Title: TG 18:2_38:8

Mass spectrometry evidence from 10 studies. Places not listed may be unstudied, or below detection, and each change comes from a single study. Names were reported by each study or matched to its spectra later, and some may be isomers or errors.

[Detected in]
blood plasma (Homo sapiens); 3 studies
liver (Mus musculus); 2 studies
blood serum (Homo sapiens); 1 study
MCF-7 cells (Homo sapiens); 1 study
T-47D cells (Homo sapiens); 1 study
liver tumor (Mus musculus); 1 study
white adipose tissue (Myotis lucifugus); 1 study

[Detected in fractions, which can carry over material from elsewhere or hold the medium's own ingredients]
SH-SY5Y cells, endolysosomes (Homo sapiens); 1 study

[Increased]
bone marrow-derived macrophages from male C57BL/6J mice | TLR2 ligand (48 h) vs no ligand, both preloaded with acetylated LDL | 1.6-fold (n=4)
bone marrow-derived macrophages from male C57BL/6J mice | TLR3 ligand (48 h) vs no ligand, both preloaded with acetylated LDL | 2.9-fold (n=4)
bone marrow-derived macrophages from male C57BL/6J mice | TLR4 ligand (48 h) vs no ligand, both preloaded with acetylated LDL | 3.4-fold (n=4)
bone marrow-derived macrophages from male C57BL/6J mice | TLR7 ligand (48 h) vs no ligand, both preloaded with acetylated LDL | 3.8-fold (n=4)
bone marrow-derived macrophages from male C57BL/6J mice | TLR9 ligand (48 h) vs no ligand, both preloaded with acetylated LDL | 1.8-fold (n=4)
liver of adult male C57BL/6N mice | high fat diet vs control diet, both PBS injected | 4.8-fold (n=4)
human MCF-7 breast cancer cells | giredestrant plus palbociclib (7 days) vs DMSO | 4.2-fold (n=4)